Title: Escherichia coli Sulfur carrier protein ThiS adenylyltransferase (thiF)

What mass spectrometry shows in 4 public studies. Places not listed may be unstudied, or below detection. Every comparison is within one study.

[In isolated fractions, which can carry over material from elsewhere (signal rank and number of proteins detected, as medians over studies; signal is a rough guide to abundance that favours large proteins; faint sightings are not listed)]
cultured cells, insoluble fraction  rank 510 of 2200 (1 study)
cultured cells, soluble fraction  rank 550 of 2100 (1 study)

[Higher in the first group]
aerobic vs anaerobic growth, wild type — uropathogenic Escherichia coli CFT073 cells grown in MOPS glucose minimal medium — 2.8-fold (n=3)
aerobic vs anaerobic growth, wild type — Escherichia coli K-12 MG1655 cells grown in MOPS glucose minimal medium — 2.3-fold (n=3)
K4M-derived strains (cnFDH) vs K4e parent (psFDH), during mevalonate production — formatotrophic engineered Escherichia coli strains carrying a mevalonate pathway plasmid, grown on formate and glucose — 2.7-fold (n=4)
K4M* strain vs K4e parental strain, during mevalonate production — engineered formatotrophic Escherichia coli K4 strains carrying the mevalonate pathway plasmid — 2.6-fold (n=4)
evolved K4Me1 vs K4e parental strain, during mevalonate production — engineered formatotrophic Escherichia coli K4 strains carrying the mevalonate pathway plasmid — 2.3-fold (n=4)
evolved K4Me2 vs K4e parental strain, during mevalonate production — engineered formatotrophic Escherichia coli K4 strains carrying the mevalonate pathway plasmid — 3.4-fold (n=4)
Resc4 expression vs natural metC expression — soluble fraction of E. coli delta metC cells grown in minimal medium to stationary phase — 3.7-fold (n=3)

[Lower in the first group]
evolved K4Me1 vs K4e parental strain — engineered formatotrophic Escherichia coli K4 strains — 1.5-fold (n=3)
0.05 mM IPTG vs no IPTG, phaB plasmid — engineered E. coli strain MX203 cultures — 3.4-fold (n=3)
0.5 mM IPTG vs no IPTG, phaB plasmid — engineered E. coli strain MX203 cultures — 5.5-fold (n=3)